## Ixodes ricinus A0A131Y580, putative dihydrolipoamide succinyltransferase 2-oxoglutarate dehydrogenase e2 subunit

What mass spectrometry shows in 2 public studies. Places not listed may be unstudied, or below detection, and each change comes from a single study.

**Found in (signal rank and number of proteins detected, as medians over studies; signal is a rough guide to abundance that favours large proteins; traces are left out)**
  midgut [no. 430 of 930 (2 studies, 350 to 510)]

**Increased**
  3 days of feeding vs unfed [midgut of adult female Ixodes ricinus ticks]: 2× (n=3)

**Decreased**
  4 days after detachment vs unfed [midgut of adult female Ixodes ricinus ticks]: 3.8× (n=3)
  6 days after detachment vs unfed [midgut of adult female Ixodes ricinus ticks]: 2.9× (n=3)